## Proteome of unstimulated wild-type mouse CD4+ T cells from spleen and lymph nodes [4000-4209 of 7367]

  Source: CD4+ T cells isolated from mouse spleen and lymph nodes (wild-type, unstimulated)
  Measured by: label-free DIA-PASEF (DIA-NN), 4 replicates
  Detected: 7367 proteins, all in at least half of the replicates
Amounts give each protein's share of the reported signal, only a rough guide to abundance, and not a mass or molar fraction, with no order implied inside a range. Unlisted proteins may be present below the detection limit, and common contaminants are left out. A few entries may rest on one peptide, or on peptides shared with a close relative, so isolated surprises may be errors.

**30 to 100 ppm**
1600014C10Rik (RIKEN cDNA 1600014C10 gene) [A0A0U1RNT4]; Abhd10 (Palmitoyl-protein thioesterase ABHD10, mitochondrial) [Q6PE15]; Acsl3 (Fatty acid CoA ligase Acsl3) [Q9CZW4]; Acsl4 (Long-chain-fatty-acid--CoA ligase 4) [Q9QUJ7]; Actr1b (Beta-centractin) [Q8R5C5]; Actr8 (Actin-related protein 8) [Q8R2S9]; Aff3 (AF4/FMR2 family member 3) [P51827]; Akap8l (A-kinase anchor protein 8-like) [Q9R0L7]; Alg2 (Alpha-1,3/1,6-mannosyltransferase ALG2) [Q9DBE8]; Amdhd2 (N-acetylglucosamine-6-phosphate deacetylase) [Q8JZV7]; Anapc7 (Anaphase-promoting complex subunit 7) [Q9WVM3]; Apip (Methylthioribulose-1-phosphate dehydratase) [Q9WVQ5]; Apobr (Apolipoprotein B receptor) [Q8VBT6]; Arfgef1 (Brefeldin A-inhibited guanine nucleotide-exchange protein 1) [G3X9K3]; Arih2 (E3 ubiquitin-protein ligase ARIH2) [Q9Z1K6]; Ascc1 (Activating signal cointegrator 1 complex subunit 1) [Q9D8Z1]; Atl2 (Atlastin-2) [Q6PA06]; Atp11c (Phospholipid-transporting ATPase 11C) [Q9QZW0]; Atp6v1f (V-type proton ATPase subunit F) [Q9D1K2]; Bag4 (BAG family molecular chaperone regulator 4) [Q8CI61]; Bag5 (BAG family molecular chaperone regulator 5) [Q8CI32]; Brat1 (Integrator complex assembly factor BRAT1) [Q8C3R1]; Brd7 (Bromodomain-containing protein 7) [O88665].
C1d (Nuclear nucleic acid-binding protein C1D) [O35473]; Casp2 (Caspase-2) [P29594]; Cblb (E3 ubiquitin-protein ligase CBL-B) [Q3TTA7]; Cbx4 (E3 SUMO-protein ligase CBX4) [O55187]; Cc2d1a (Coiled-coil and C2 domain-containing protein 1A) [Q8K1A6]; Ccdc59 (Thyroid transcription factor 1-associated protein 26) [Q8R2N0]; Ccnt1 (Cyclin-T1) [Q9QWV9]; Cd37 (Leukocyte antigen CD37) [Q61470]; Cd84 (SLAM family member 5) [Q18PI6]; Cdan1 (Codanin-1) [Q8CC12]; Cdk13 (Cyclin-dependent kinase 13) [Q69ZA1]; Cdk17 (Cyclin-dependent kinase 17) [Q8K0D0]; Cdyl (Chromodomain Y-like protein) [Q9WTK2]; Cenpf (Centromere protein F) [E9Q3P4]; Cep135 (Centrosomal protein of 135 kDa) [Q6P5D4]; Cep192 (Centrosomal protein 192) [E9Q4Y4]; Ces2g (Carboxylic ester hydrolase) [E9PV38]; Chd1l (Chromodomain-helicase-DNA-binding protein 1-like) [Q9CXF7]; Chd2 (Chromodomain-helicase-DNA-binding protein 2) [E9PZM4]; Chkb (Choline/ethanolamine kinase) [O55229]; Cnpy3 (Protein canopy homolog 3) [Q9DAU1]; Cog4 (Conserved oligomeric Golgi complex subunit 4) [Q8R1U1]; Ctc1 (CST complex subunit CTC1) [Q5SUQ9].
Cwc27 (Spliceosome-associated protein CWC27 homolog) [Q3TKY6]; Cyp51a1 (Lanosterol 14-alpha demethylase) [Q8K0C4]; Dchs2 (Dachsous cadherin-related 2) [A0A0A6YW72]; Dcp1b (mRNA-decapping enzyme 1B) [Q3U564]; Dgcr8 (Microprocessor complex subunit DGCR8) [Q9EQM6]; Dhcr24 (Delta(24)-sterol reductase) [Q8VCH6]; Dhx33 (ATP-dependent RNA helicase DHX33) [Q80VY9]; Dynll2 (Dynein light chain 2, cytoplasmic) [Q9D0M5]; Ecm1 (Extracellular matrix protein 1) [Q61508]; Eif2ak2 (Interferon-induced, double-stranded RNA-activated protein kinase) [Q03963]; Elmod2 (ELMO domain-containing protein 2) [Q8BGF6]; Emilin1 (EMILIN-1) [Q99K41]; Ercc2 (General transcription and DNA repair factor IIH helicase subunit XPD) [O08811]; Exog (Nuclease EXOG, mitochondrial) [Q8C163]; Faim (Fas apoptotic inhibitory molecule 1) [Q9WUD8]; Fam133b (Protein FAM133B) [Q9CVI2]; Fam234a (Protein FAM234A) [Q8C0Z1]; Fam98a (Protein FAM98A) [Q3TJZ6]; Fcsk (L-fucose kinase) [Q7TMC8]; Fdx2 (Ferredoxin-2, mitochondrial) [Q9CPW2]; Fibp (Acidic fibroblast growth factor intracellular-binding protein) [Q9JI19]; Fmo2 (Dimethylaniline monooxygenase [N-oxide-forming] 2) [Q8K2I3]; Fn3krp (Ketosamine-3-kinase) [Q8K274].
Fnta (Protein farnesyltransferase/geranylgeranyltransferase type-1 subunit alpha) [Q61239]; Fxyd5 (FXYD domain-containing ion transport regulator 5) [P97808]; Gaa (Lysosomal alpha-glucosidase) [P70699]; Gdpd2 (Glycerophosphoinositol inositolphosphodiesterase GDPD2) [Q9ESM6]; Gemin4 (Gem (Nuclear organelle) associated protein 4) [Q6P6L6]; Gipc1 (PDZ domain-containing protein GIPC1) [Q9Z0G0]; Gla (Alpha-galactosidase A) [P51569]; Gmeb1 (Glucocorticoid modulatory element-binding protein 1) [Q9JL60]; Golm1 (Golgi membrane protein 1) [Q91XA2]; Gon4l (GON-4-like protein) [Q9DB00]; H2-DMb1 (Class II histocompatibility antigen, M beta 1 chain) [P35737]; Hint3 (Adenosine 5'-monophosphoramidase HINT3) [Q9CPS6]; Ifi204 (Interferon-activable protein 204) [P0DOV2]; Ifi208 (Interferon-activable protein 208) [Q3V3Q4]; Ifitm3 (Interferon-induced transmembrane protein 3) [Q9CQW9]; Ighmbp2 (DNA-binding protein SMUBP-2) [P40694]; Ints2 (Integrator complex subunit 2) [Q80UK8]; Irs1 (Insulin receptor substrate 1) [P35569]; Itga1 (Integrin alpha-1) [Q3V3R4]; Itsn1 (Intersectin-1) [Q9Z0R4]; Keap1 (Kelch-like ECH-associated protein 1) [Q9Z2X8]; Kmt5c (Histone-lysine N-methyltransferase KMT5C) [Q6Q783]; Kntc1 (Kinetochore-associated protein 1) [Q8C3Y4].
Lamb1 (Laminin subunit beta-1) [P02469]; Lmf2 (Lipase maturation factor 2) [Q8C3X8]; Lsm2 (U6 snRNA-associated Sm-like protein LSm2) [O35900]; Lysmd2 (LysM and putative peptidoglycan-binding domain-containing protein 2) [A0A1L1SQI7]; Lyz1 (Lysozyme C-1) [P17897]; Man2a1 (Alpha-mannosidase 2) [P27046]; Man2b1 (Lysosomal alpha-mannosidase) [O09159]; Mapre2 (Microtubule-associated protein RP/EB family member 2) [Q8R001]; Mdm1 (Nuclear protein MDM1) [Q9D067]; Med12 (Mediator of RNA polymerase II transcription subunit 12) [A2AGH6]; Med8 (Mediator of RNA polymerase II transcription subunit 8) [Q9D7W5]; Morc2a (ATPase MORC2A) [Q69ZX6]; Mpeg1 (Macrophage-expressed gene 1 protein) [A1L314]; Mpp1 (55 kDa erythrocyte membrane protein) [P70290]; Mrpl2 (Large ribosomal subunit protein uL2m) [Q9D773]; Mrpl24 (Large ribosomal subunit protein uL24m) [Q9CQ06]; Mrpl53 (Large ribosomal subunit protein mL53) [Q9D1H8]; Mrps24 (Small ribosomal subunit protein uS3m) [Q9CQV5]; Mtmr1 (Phosphatidylinositol-3-phosphate phosphatase MTMR1) [Q9Z2C4]; Mydgf (Myeloid-derived growth factor) [Q9CPT4]; Ncapd2 (Condensin complex subunit 1) [Q8K2Z4]; Nck2 (Cytoplasmic protein NCK2) [O55033]; Nemf (Ribosome quality control complex subunit NEMF) [Q8CCP0].
Neu1 (Sialidase-1) [O35657]; Nfatc3 (Nuclear factor of activated T-cells, cytoplasmic 3) [P97305]; Nfyb (Nuclear transcription factor Y subunit beta) [P63139]; Nkap (NF-kappa-B-activating protein) [Q9D0F4]; Nol8 (Nucleolar protein 8) [Q3UHX0]; Nrip2 (Nuclear receptor-interacting protein 2) [A0A0N4SUN5]; Nt5c3a (Cytosolic 5'-nucleotidase 3A) [Q9D020]; Nudcd3 (NudC domain-containing protein 3) [Q8R1N4]; Nudt9 (ADP-ribose pyrophosphatase, mitochondrial) [Q8BVU5]; Oga (Protein O-GlcNAcase) [Q9EQQ9]; Osbpl9 (Oxysterol-binding protein-related protein 9) [A2A8Z1]; Papss1 (Bifunctional 3'-phosphoadenosine 5'-phosphosulfate synthase 1) [Q60967]; Parp2 (Poly [ADP-ribose] polymerase 2) [O88554]; Patl1 (Protein PAT1 homolog 1) [Q3TC46]; Pcyt1a (Choline-phosphate cytidylyltransferase A) [P49586]; Peli1 (E3 ubiquitin-protein ligase pellino homolog 1) [Q8C669]; Phf2 (Lysine-specific demethylase PHF2) [Q9WTU0]; Plekhf2 (Pleckstrin homology domain-containing family F member 2) [Q91WB4]; Plscr3 (Phospholipid scramblase 3) [Q9JIZ9]; Pnisr (Arginine/serine-rich protein PNISR) [A2AJT4]; Polr3f (DNA-directed RNA polymerase III subunit RPC6) [Q921X6]; Pon3 (Serum paraoxonase/lactonase 3) [Q62087]; Ppan (Suppressor of SWI4 1 homolog) [Q91YU8].
Ppfia1 (Ppfia1 protein) [B2RXQ2]; Ppp2r2d (Serine/threonine-protein phosphatase 2A 55 kDa regulatory subunit B delta isoform) [Q925E7]; Ppt1 (Palmitoyl-protein thioesterase 1) [O88531]; Prcp (Lysosomal Pro-X carboxypeptidase) [Q7TMR0]; Ptk2 (Focal adhesion kinase 1) [P34152]; Ptpn23 (Tyrosine-protein phosphatase non-receptor type 23) [Q6PB44]; Q8C708 (Transmembrane protein C16orf54 homolog); Rab11fip1 (Rab11 family-interacting protein 1) [Q9D620]; Rbm12b1 (RNA-binding protein 12B-A) [Q80YR9]; Retreg3 (Reticulophagy regulator 3) [Q9CQV4]; Rhoh (Rho-related GTP-binding protein RhoH) [Q9D3G9]; Ring1 (E3 ubiquitin-protein ligase RING1) [O35730]; Rmc1 (Regulator of MON1-CCZ1 complex) [Q8VC42]; Rnasel (2-5A-dependent ribonuclease) [Q05921]; Rnf121 (E3 ubiquitin ligase Rnf121) [Q8R1Z9]; Rufy1 (RUN and FYVE domain-containing protein 1) [Q8BIJ7]; Rybp (RING1 and YY1-binding protein) [Q8CCI5]; Saysd1 (SAYSvFN domain-containing protein 1) [Q8K190]; Setd3 (Actin-histidine N-methyltransferase) [Q91WC0]; Sirt5 (NAD-dependent protein deacylase sirtuin-5, mitochondrial) [Q8K2C6]; Sirt6 (NAD-dependent protein deacylase sirtuin-6) [P59941]; Slamf6 (SLAM family member 6) [Q9ET39]; Slc25a17 (Peroxisomal membrane protein PMP34) [O70579].
Slc25a51 (Mitochondrial nicotinamide adenine dinucleotide transporter SLC25A51) [Q5HZI9]; Slc37a4 (Solute carrier family 37 (glucose-6-phosphate transporter), member 4) [A0A1L1SUI3]; Smim26 (Gene model 561, (NCBI)) [Q3V460]; Snap47 (Synaptosomal-associated protein 47) [Q8R570]; Snx19 (Sorting nexin-19) [Q6P4T1]; Sorbs2 (Sorbin and SH3 domain-containing protein 2) [Q3UTJ2]; Spg7 (Mitochondrial inner membrane m-AAA protease component paraplegin) [Q3ULF4]; Sptlc2 (Serine palmitoyltransferase 2) [P97363]; Stx12 (Syntaxin-12) [Q9ER00]; Stx6 (Syntaxin-6) [Q9JKK1]; Stxbp5 (Syntaxin-binding protein 5) [Q8K400]; Taco1 (Translational activator of cytochrome c oxidase 1) [Q8K0Z7]; Taf9b (Transcription initiation factor TFIID subunit 9B) [Q6NZA9]; Tasor (Protein TASOR) [Q69ZR9]; Tbck (TBC domain-containing protein kinase-like protein) [Q8BM85]; Thumpd2 (U6 snRNA (guanine-N(2))-methyltransferase THUMPD2) [Q9CZB3]; Tmc8 (Transmembrane channel-like protein 8) [Q7TN58]; Tmem184a (Transmembrane protein 184A) [Q3UFJ6]; Tmem35a (Novel acetylcholine receptor chaperone) [Q9D328]; Tmem87a (Transmembrane protein 87A) [Q8BXN9]; Tmlhe (Trimethyllysine dioxygenase, mitochondrial) [Q91ZE0]; Tmppe (Transmembrane protein with metallophosphoesterase domain) [D3Z286]; Tnfaip8 (Tumor necrosis factor alpha-induced protein 8) [Q921Z5].
Traf1 (TNF receptor-associated factor 1) [P39428]; Trappc2 (Trafficking protein particle complex subunit 2) [Q9CQP2]; Trim12c (Tripartite motif-containing 12C) [D3Z3L3]; Trim56 (E3 ubiquitin-protein ligase TRIM56) [Q80VI1]; Tubgcp2 (Gamma-tubulin complex component 2) [Q921G8]; Ube2j2 (Ubiquitin-conjugating enzyme E2 J2) [Q6P073]; Ubn1 (Ubinuclein-1) [Q4G0F8]; Ubr1 (E3 ubiquitin-protein ligase UBR1) [O70481]; Uhrf2 (E3 ubiquitin-protein ligase UHRF2) [Q7TMI3]; Usp36 (Ubiquitin carboxyl-terminal hydrolase 36) [B1AQJ2]; Vps13c (Intermembrane lipid transfer protein VPS13C) [Q8BX70]; Vps4a (Vacuolar protein sorting-associated protein 4A) [Q8VEJ9]; Wdr83 (WD repeat domain-containing protein 83) [Q9DAJ4]; Whr1 (Winged helix repair factor 1) [Q9JHN8]; Xpc (DNA repair protein complementing XP-C cells homolog) [P51612]; Xpo6 (Exportin-6) [Q924Z6]; Xrcc4 (DNA repair protein XRCC4) [Q924T3]; Yju2 (Splicing factor YJU2) [Q9D6J3]; Zdhhc20 (Palmitoyltransferase ZDHHC20) [Q5Y5T1]; Zfc3h1 (Zinc finger, C3H1-type-containing) [B2RT41]; Zfp869 (Zinc finger protein 869) [Q9DC47]; Zfpl1 (Zinc finger protein-like 1) [Q9DB43]; Zmym4 (Zinc finger MYM-type protein 4) [A2A791].
Znf330 (Zinc finger protein 330) [Q922H9]; Znf687 (Zinc finger protein 687) [Q9D2D7]; Znfx1 (NFX1-type zinc finger-containing protein 1) [Q8R151].